== XP_005672502.2 (NADH dehydrogenase) in Sus scrofa ==

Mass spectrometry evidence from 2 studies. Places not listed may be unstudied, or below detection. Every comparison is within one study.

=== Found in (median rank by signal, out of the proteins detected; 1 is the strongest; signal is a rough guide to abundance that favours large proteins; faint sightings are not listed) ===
- heart	rank 340 of 1300 (2 studies, 250 to 430)
- skeletal muscle (thigh)	rank 550 of 1700 (1 study)
- skeletal muscle (upper arm)	rank 540 of 1600 (1 study)
- skeletal muscle	rank 620 of 1800 (2 studies, 490 to 760)
- triceps brachii muscle	rank 540 of 950 (1 study)

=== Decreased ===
- DMD exon 52 deletion vs wild type, younger than 1 week, in skeletal muscle of domestic pigs: 2.1x (n=4)